# VACWR025 (Complement control protein C3), Vaccinia virus [P68638]

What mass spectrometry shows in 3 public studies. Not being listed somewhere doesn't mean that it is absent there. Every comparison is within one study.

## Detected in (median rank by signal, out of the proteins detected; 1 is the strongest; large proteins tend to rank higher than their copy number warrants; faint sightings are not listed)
HFFF-TERT fibroblasts (Homo sapiens with Vaccinia virus) | rank 840 of 7200 (1 study)

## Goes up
vaccinia virus 6 h vs 18 h mock — human HFFF-TERT fibroblasts — 4x (n=3)
vaccinia virus 8 h vs 18 h mock — human HFFF-TERT fibroblasts — 12x (n=3)
vaccinia virus 12 h vs 18 h mock — human HFFF-TERT fibroblasts — 19x (n=3)
vaccinia virus 18 h vs 18 h mock — human HFFF-TERT fibroblasts — 24x (n=3)
vaccinia virus vs mock, both with AraC for 6 h — human HFFF-TERT fibroblasts — 1.5x (n=3)
vaccinia virus infection (18 h) vs mock — human HFFF-TERT fibroblasts, cell-surface glycoprotein enrichment — 29x (n=2)
vvDD-IL15 vaccinia virus infection vs mock — human PANC-1 pancreatic carcinoma cells — 7.3x (n=4)
vvDD-IL2 vaccinia virus infection vs mock — human PANC-1 pancreatic carcinoma cells — 10x (n=4)

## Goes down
MG132 (from 2 h after infection) vs no MG132, in vaccinia virus infection at 12 h — human HFFF-TERT fibroblasts — 5.9x (n=3)

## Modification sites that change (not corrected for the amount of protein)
S225 phosphorylation (P68638): vvDD-IL2 vaccinia virus infection vs mock — human PANC-1 pancreatic carcinoma cells — 4.7x higher (n=4)
S249 phosphorylation (P68638): vvDD-IL2 vaccinia virus infection vs mock — human PANC-1 pancreatic carcinoma cells — 6.1x higher (n=4)
T253 phosphorylation (P68638): vvDD-IL2 vaccinia virus infection vs mock — human PANC-1 pancreatic carcinoma cells — 2x higher (n=4)